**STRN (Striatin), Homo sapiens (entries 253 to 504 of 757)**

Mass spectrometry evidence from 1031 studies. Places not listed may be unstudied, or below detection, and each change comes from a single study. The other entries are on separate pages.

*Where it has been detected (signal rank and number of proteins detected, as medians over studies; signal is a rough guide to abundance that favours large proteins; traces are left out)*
AML blasts [rank 2100 of 5800 (2 studies, 1500 to 2600)]
H1299 cells [rank 2300 of 7300 (3 studies, 2000 to 3200)]
A549 cells (Homo sapiens with Influenza A virus) [rank 2300 of 7100 (4 studies, 1700 to 3000)]
K029A cells [rank 2200 of 6600 (1 study)]
metastatic pancreatic ductal adenocarcinoma tumor [rank 2300 of 7000 (1 study)]
HaCaT cells [rank 2100 of 5800 (5 studies, 950 to 3800)]
skeletal muscle myotubes [rank 1600 of 3400 (2 studies, 1000 to 2200)]
iPSC-derived microglia [rank 2300 of 6700 (2 studies, 1600 to 2900)]
pancreatic cancer cells [rank 2200 of 6300 (3 studies, 1400 to 2200)]
dentate gyrus [rank 1900 of 4900 (1 study)]
HFFF-TERT fibroblasts (Homo sapiens with Vaccinia virus) [rank 2300 of 6900 (2 studies, 2000 to 2600)]
retinal pigment epithelium [rank 2300 of 7100 (1 study)]
glioblastoma cells [rank 2200 of 6400 (5 studies, 2100 to 2600)]
aortic endothelial cells [rank 2200 of 6100 (2 studies, 1800 to 2500)]
microglia [rank 2400 of 7200 (1 study)]
lung [rank 2100 of 5800 (5 studies, 1400 to 3100)]
skull [rank 1800 of 4200 (2 studies, 1100 to 2500)]
A549-ACE2 cells (Homo sapiens with Severe acute respiratory syndrome coronavirus 2) [rank 2100 of 5700 (3 studies, 1200 to 2200)]
Patu-T cells [rank 1500 of 2800 (1 study)]
NCI-H292 cells [rank 2200 of 6000 (1 study)]
HFF-1 cells (Homo sapiens with Human betaherpesvirus 5) [rank 2000 of 5100 (1 study)]
EGI-1 cells [rank 2100 of 5800 (1 study)]
substantia nigra [rank 2000 of 5000 (2 studies, 1400 to 2600)]
SeAx cells [rank 1700 of 3500 (1 study)]
induced regulatory T cells [rank 1700 of 3500 (1 study)]
RPTEC/TERT1 cells [rank 1800 of 4000 (1 study)]
T cells [rank 1800 of 4000 (5 studies, 1000 to 2300)]
hippocampus [rank 1800 of 4200 (3 studies, 1400 to 1900)]
Ramos cells [rank 2100 of 5500 (4 studies, 1800 to 2600)]
gastric cancer cell lines [rank 2500 of 7500 (1 study)]
intestinal organoid monolayers (Homo sapiens with microbial community) [rank 2300 of 6300 (1 study)]
T47D cells [rank 2000 of 5200 (6 studies, 1500 to 3700)]
KG-1 cells [rank 2200 of 6000 (1 study)]
MCF-7 cells [rank 2200 of 6100 (22 studies, middle half 1900 to 2600)]
melanoma [rank 2400 of 7300 (3 studies, 2300 to 2900)]
A549-ACE2 cells [rank 2100 of 5700 (3 studies, 1300 to 2200)]
pericytes [rank 2300 of 6500 (1 study)]
esophageal epithelium [rank 1400 of 2500 (1 study)]
cancer-associated fibroblasts [rank 2300 of 6700 (2 studies, 1900 to 2800)]
iPSC-derived endothelial cells [rank 2400 of 6700 (1 study)]
brain [rank 2000 of 4700 (5 studies, 1600 to 2500)]
pericytes (Homo sapiens with Severe acute respiratory syndrome coronavirus 2) [rank 2300 of 6500 (1 study)]
HEK293T cells [rank 2200 of 5600 (38 studies, middle half 1800 to 2600)]
gingival fibroblasts (Homo sapiens with Human alphaherpesvirus 1) [rank 2100 of 5200 (1 study)]
Caco-2 cells (Homo sapiens with Severe acute respiratory syndrome coronavirus 2) [rank 2000 of 5100 (4 studies, 1700 to 2600)]
brain organoids (Homo sapiens with Oropouche virus) [rank 2100 of 5200 (1 study)]
NCI-H2030 cells [rank 2200 of 5600 (2 studies, 2100 to 2200)]
OVCAR-3 cells [rank 2700 of 8700 (2 studies, 2200 to 3200)]
iPSC-derived astrocytes [rank 2400 of 6800 (4 studies, 1800 to 3400)]
ovarian tumor [rank 2500 of 7300 (3 studies, 2400 to 3200)]
H441 cells [rank 2500 of 7600 (3 studies, 1900 to 3500)]
293T cells [rank 2500 of 7600 (1 study)]
Mono-Mac-6 cells [rank 2200 of 6000 (1 study)]
SK-OV-3 cells [rank 1900 of 4400 (4 studies, 1900 to 2400)]
293T cells (Homo sapiens with Severe acute respiratory syndrome coronavirus 2) [rank 2500 of 7600 (1 study)]
white matter [rank 1800 of 3600 (3 studies, 1500 to 2300)]
bone marrow mesenchymal stromal cells [rank 2000 of 4800 (2 studies, 2000 to 2100)]
WM239A cells [rank 2500 of 7200 (1 study)]
soleus muscle [rank 2200 of 5800 (1 study)]
cholangiocytes [rank 2500 of 7500 (1 study)]
ABC-1 cells [rank 1700 of 3300 (1 study)]
synovial fibroblasts [rank 2300 of 6000 (1 study)]
bone marrow mesenchymal stem cells [rank 2200 of 5500 (2 studies, 1800 to 2600)]
skin [rank 1800 of 3700 (7 studies, 1600 to 3000)]
patient-derived glioblastoma cells [rank 1900 of 4100 (1 study)]
pluripotent stem cell-derived neurons [rank 1900 of 4100 (1 study)]
cerebellum [rank 1700 of 3300 (3 studies, 1500 to 2300)]
HUVEC [rank 2400 of 6500 (5 studies, 1600 to 3200)]
medulloblastoma tumor [rank 2700 of 8300 (1 study)]
patient-derived tumoroids [rank 2400 of 6600 (1 study)]
liver metastasis [rank 2500 of 7000 (1 study)]
epidermis of skin equivalent [rank 1800 of 3700 (1 study)]
OCI-AML3 cells [rank 1900 of 4100 (3 studies, 1800 to 2500)]
cartilage chondrocytes [rank 1700 of 3100 (1 study)]
PNT1A cells [rank 2200 of 5300 (1 study)]
pericytes (Homo sapiens with Human immunodeficiency virus 1 with Severe acute respiratory syndrome coronavirus 2) [rank 2400 of 6500 (1 study)]
Jurkat cells [rank 2400 of 6500 (13 studies, middle half 1700 to 3300)]
glioma stem cells [rank 2500 of 7000 (3 studies, 2100 to 2700)]
synovial membrane [rank 2500 of 7000 (1 study)]
LM2 cells [rank 2600 of 7400 (1 study)]
oral squamous cell carcinoma [rank 2000 of 4600 (1 study)]
dermal fibroblasts [rank 2300 of 5700 (9 studies, middle half 2000 to 2500)]
MDA-MB-231 cells [rank 2200 of 5400 (22 studies, middle half 1800 to 2800)]
HEK293A cells [rank 2000 of 4400 (1 study)]
HSB-2 cells [rank 1700 of 3300 (1 study)]
ML-2 cells [rank 2300 of 5800 (1 study)]
H460 cells [rank 2400 of 6500 (1 study)]
cultured breast cell line [rank 2500 of 6900 (1 study)]
colorectal cancer organoids [rank 2400 of 6200 (3 studies, 1700 to 2800)]
A431 cells [rank 2700 of 7900 (3 studies, 2300 to 2800)]
liver sinusoidal endothelial cells [rank 2500 of 6800 (1 study)]
BT40 cells [rank 2100 of 4600 (1 study)]
colon organoids [rank 1800 of 3300 (3 studies, 1400 to 2300)]
skeletal muscle fibers [rank 1600 of 2800 (2 studies, 1500 to 1700)]
Caco-2 cells [rank 2200 of 5200 (5 studies, 1300 to 3500)]
right atrial appendage [rank 1900 of 3900 (1 study)]
HMEC-1 cells [rank 1800 of 3300 (1 study)]
interventricular septum [rank 2200 of 5400 (1 study)]
NT2 cells [rank 2400 of 6100 (2 studies, 1300 to 3400)]
skin mast cells [rank 1600 of 2900 (1 study)]
RD cells (Homo sapiens with Enterovirus A71) [rank 1600 of 2600 (1 study)]
colon [rank 2000 of 4400 (6 studies, 930 to 2800)]
LOUCY cells [rank 1800 of 3600 (1 study)]
Ewing sarcoma xenograft tumors (Homo sapiens with Mus musculus) [rank 2300 of 5600 (1 study)]
OV231 cells [rank 2600 of 7200 (1 study)]
UM-UC-3 cells [rank 2200 of 5200 (1 study)]
GP2d cells [rank 2400 of 6200 (1 study)]
SUP-T1 cells [rank 1700 of 3100 (1 study)]
A375 cells [rank 2400 of 6000 (13 studies, middle half 2300 to 2600)]
left ventricle myocardium [rank 1600 of 2700 (1 study)]
cerebral organoids [rank 2500 of 6500 (6 studies, 1500 to 2800)]
RD cells [rank 2700 of 7700 (2 studies, 2500 to 2900)]
RKO cells [rank 2500 of 6500 (6 studies, 2200 to 2800)]
activated CD4+ T cells [rank 1800 of 3400 (1 study)]
NCI-H660 cells [rank 3000 of 9500 (1 study)]
NCI-H1650 cells [rank 1800 of 3300 (1 study)]
LM3 cells [rank 2200 of 5300 (1 study)]
SD-1 cells [rank 2300 of 5700 (1 study)]
OCI-AML5 cells [rank 2400 of 5900 (1 study)]
HAP1 cells [rank 2600 of 7100 (10 studies, middle half 1900 to 3000)]
iPSC-derived cortical neurons [rank 2300 of 5500 (2 studies, 1500 to 3100)]
proximal tubular epithelial cells [rank 2500 of 6400 (1 study)]
low-density neutrophils [rank 1800 of 3200 (1 study)]
RH36 cells [rank 2000 of 4300 (1 study)]
olfactory neuroepithelial cells [rank 1700 of 2900 (1 study)]
temporal cortex [rank 2200 of 4800 (2 studies, 1600 to 2700)]
neural progenitor cells [rank 2700 of 7300 (3 studies, 2300 to 3700)]
occipital cortex [rank 1900 of 3800 (1 study)]
THP-1 macrophages [rank 2200 of 4900 (7 studies, 1200 to 3500)]
skull bone marrow [rank 2100 of 4300 (1 study)]
AML cells [rank 2400 of 5800 (4 studies, 1200 to 3200)]
dental pulp stem cells [rank 2100 of 4400 (1 study)]
adipose tissue mast cells [rank 1700 of 3000 (1 study)]
HMy2.C1R cells [rank 2800 of 7700 (1 study)]
iPSC-derived cardioids [rank 2100 of 4600 (1 study)]
HEK293 Flp-In cells [rank 2900 of 8400 (1 study)]
cultured cancer cells [rank 2900 of 8300 (1 study)]
SNU-387 cells [rank 2500 of 6300 (2 studies, 2500 to 2600)]
pelvis [rank 2400 of 5400 (1 study)]
neural stem cells [rank 2900 of 8400 (2 studies, 2600 to 3300)]
cancer cell lines [rank 2700 of 6900 (2 studies, 2000 to 3300)]
keratinocytes [rank 2000 of 4100 (6 studies, 1500 to 2400)]
intestinal epithelial cell monolayers [rank 2400 of 5500 (1 study)]
RPMI-8226 cells [rank 2500 of 6200 (2 studies, 2300 to 2700)]
HL-60 cells [rank 2400 of 5500 (4 studies, 2000 to 3600)]
OVCAR-8 cells [rank 2600 of 6300 (2 studies, 1800 to 3300)]
circulating osteoprogenitor cells [rank 1700 of 2900 (1 study)]
VL-17A cells [rank 2500 of 6100 (1 study)]
monocyte-derived mature dendritic cells [rank 2000 of 3900 (1 study)]
colon mucosa [rank 2100 of 4200 (3 studies, 1800 to 2200)]
endometrium [rank 2000 of 4000 (1 study)]
SK-MEL-2 cells [rank 2600 of 6600 (1 study)]
N/TERT keratinocytes [rank 2200 of 4700 (1 study)]
Flp-In T-REx 293 cells [rank 2900 of 8300 (1 study)]
sensorimotor cortex [rank 1800 of 3200 (1 study)]
DKFZ-BT40 cells [rank 2400 of 5600 (1 study)]
CD4+ CAR-T cells [rank 2300 of 5100 (1 study)]
tumor [rank 2600 of 6200 (1 study)]
hepatic stellate cells [rank 2600 of 6400 (1 study)]
middle temporal gyrus [rank 1900 of 3200 (1 study)]
22Rv1 cells [rank 2300 of 5100 (8 studies, middle half 2100 to 2600)]
breast tumor [rank 2200 of 4600 (5 studies, 1900 to 2300)]
EBC-1 cells [rank 2700 of 7100 (1 study)]
coronary artery endothelial cells [rank 2200 of 4700 (3 studies, 580 to 2500)]
midbrain organoids [rank 2600 of 6300 (1 study)]
HUVEC-CS cells [rank 2500 of 5900 (1 study)]
MelJuSo cells [rank 2300 of 5000 (2 studies, 2200 to 2500)]
mammary epithelial and breast cancer cell lines [rank 2200 of 4300 (1 study)]
CHME3 cells [rank 2000 of 3800 (1 study)]
GSC456 glioblastoma stem cells [rank 2800 of 7000 (1 study)]
SW480 cells [rank 2800 of 6900 (7 studies, 1500 to 3200)]
mature monocyte-derived dendritic cells (Homo sapiens with human herpesvirus 2) [rank 2100 of 3800 (1 study)]
PLB-985 cells [rank 2600 of 5900 (1 study)]
HFFF-TERT fibroblasts (Homo sapiens with human cytomegalovirus) [rank 2500 of 5800 (1 study)]
frontal lobe [rank 1800 of 3000 (1 study)]
glioblastoma tumor [rank 1900 of 3100 (1 study)]
PC-3 cells [rank 2700 of 6600 (8 studies, middle half 2400 to 2800)]
motor cortex [rank 1800 of 3000 (1 study)]
LP-1 cells [rank 3000 of 8100 (1 study)]
lung tumor [rank 2300 of 4700 (5 studies, 1300 to 4300)]
monocyte-derived mature dendritic cells (Homo sapiens with Human alphaherpesvirus 1) [rank 2100 of 3900 (1 study)]
UPMM2 cells [rank 1800 of 3000 (1 study)]
monocytes [rank 1800 of 3000 (3 studies, 1200 to 2000)]
SK-N-SH cells (Homo sapiens with Japanese encephalitis virus) [rank 1900 of 3200 (1 study)]
SNU-423 cells [rank 2700 of 6600 (1 study)]
Huh7 cells (Homo sapiens with Severe acute respiratory syndrome coronavirus 2) [rank 2600 of 5900 (2 studies, 1800 to 3400)]
vertebra [rank 2600 of 5700 (1 study)]
NB1 cells [rank 3100 of 8300 (2 studies, 2100 to 4100)]
tumor pericytes [rank 2500 of 5600 (1 study)]
hematopoietic stem cells [rank 2000 of 3500 (1 study)]
OMM2.5 cells [rank 2000 of 3400 (1 study)]
astrocytes (Homo sapiens with Human immunodeficiency virus 1 with Severe acute respiratory syndrome coronavirus 2) [rank 2500 of 5600 (1 study)]
astrocytes (Homo sapiens with Severe acute respiratory syndrome coronavirus 2) [rank 2500 of 5600 (1 study)]
A431/CCKBR cells [rank 2000 of 3500 (1 study)]
AC16 cells (Homo sapiens with Severe acute respiratory syndrome coronavirus 2) [rank 2300 of 4400 (1 study)]
HCT116 cells [rank 2700 of 6100 (22 studies, middle half 2400 to 3000)]
A549 cells (Homo sapiens with Severe acute respiratory syndrome coronavirus 2) [rank 2300 of 4500 (3 studies, 1900 to 3200)]
KARPAS-45 cells [rank 2000 of 3400 (1 study)]
HT-29 cells [rank 3000 of 7500 (5 studies, 2300 to 4400)]
VCaP cells [rank 2700 of 6300 (2 studies, 2400 to 3000)]
Kasumi-1 cells [rank 2400 of 5000 (2 studies, 2000 to 2800)]
SK-N-SH cells [rank 2000 of 3300 (1 study)]
jejunal enteroids [rank 2800 of 6700 (1 study)]
NCI-H838 cells [rank 1900 of 3100 (1 study)]
SK-N-SH cells (Homo sapiens with West Nile virus) [rank 2000 of 3200 (1 study)]
BLM cells [rank 3000 of 7700 (1 study)]
OKF6/TERT1 cells [rank 2200 of 4100 (1 study)]
OCI-AML2 cells [rank 2700 of 6100 (1 study)]
SCC61 cells [rank 2000 of 3300 (1 study)]
monocyte-derived mature dendritic cells (Homo sapiens with Human alphaherpesvirus 2) [rank 2200 of 3900 (1 study)]
HepG2 cells [rank 2900 of 7000 (16 studies, middle half 2400 to 3400)]
colorectal tumor [rank 2500 of 5100 (4 studies, 2000 to 2800)]
urothelial tumor cells [rank 2100 of 3700 (1 study)]
UT-7 cells [rank 2700 of 5900 (1 study)]
pheochromocytoma cells [rank 2100 of 3600 (1 study)]
HMC3 cells [rank 3100 of 8100 (2 studies, 3000 to 3200)]
T2 cells [rank 2400 of 4700 (1 study)]
HK-2 cells (Homo sapiens with Severe acute respiratory syndrome coronavirus 2) [rank 2300 of 4300 (1 study)]
pancreatic ductal adenocarcinoma xenograft (Homo sapiens with Mus musculus) [rank 1900 of 2800 (1 study)]
MV4-11 cells [rank 2900 of 6700 (5 studies, 2100 to 3400)]
ventricular zone [rank 1800 of 2600 (1 study)]
ACH-3P cells [rank 1800 of 2600 (1 study)]
trophectoderm-like cells [rank 3300 of 8600 (1 study)]
SUM159PT cells [rank 2700 of 6000 (4 studies, 1700 to 3400)]
CD8+ T cell clones [rank 1900 of 2800 (1 study)]
aortic smooth muscle cells [rank 2600 of 5300 (1 study)]
SK-N-BE(2) cells (Homo sapiens with Human alphaherpesvirus 3) [rank 2600 of 5600 (1 study)]
epidermal keratinocytes [rank 2000 of 3400 (2 studies, 1700 to 2400)]
Huh1 cells [rank 2700 of 5900 (2 studies, 2200 to 3200)]
Hs 766T cells [rank 1800 of 2700 (1 study)]
mature monocyte-derived dendritic cells [rank 2200 of 3800 (1 study)]
LN-229 cells [rank 1900 of 2900 (1 study)]
H226 cells [rank 2000 of 3100 (1 study)]
OPM-2 cells [rank 3200 of 8100 (1 study)]
pleura [rank 2700 of 5500 (1 study)]
prostate cancer cells [rank 3300 of 8400 (2 studies, 2800 to 3800)]
HGEK-16 gingival keratinocytes (Homo sapiens with Aggregatibacter aphrophilus) [rank 2100 of 3300 (1 study)]
SK-N-BE(2) cells [rank 2900 of 6600 (2 studies, 2700 to 3100)]
THP-1 cells [rank 2700 of 5500 (14 studies, middle half 2300 to 3100)]
KGN cells [rank 2400 of 4600 (2 studies, 2200 to 2600)]
mature monocyte-derived dendritic cells (Homo sapiens with human herpesvirus 1) [rank 2200 of 3800 (1 study)]
AC16 cells [rank 2900 of 6500 (2 studies)]
MOLT-16 cells [rank 2100 of 3400 (1 study)]
DKFZ-BT66 cells [rank 2700 of 5700 (1 study)]
SK-MEL-239 cells [rank 2500 of 4700 (1 study)]
jejunal mucosa [rank 2900 of 6400 (1 study)]
ALL-SIL cells [rank 2100 of 3300 (1 study)]
trophectoderm stem cells [rank 2000 of 3000 (1 study)]
mesangial cells [rank 3000 of 6800 (1 study)]
dorsolateral prefrontal cortex [rank 1900 of 2800 (1 study)]
breast [rank 3000 of 6600 (2 studies, 2300 to 3600)]
jejunal enterocytes [rank 2900 of 6200 (1 study)]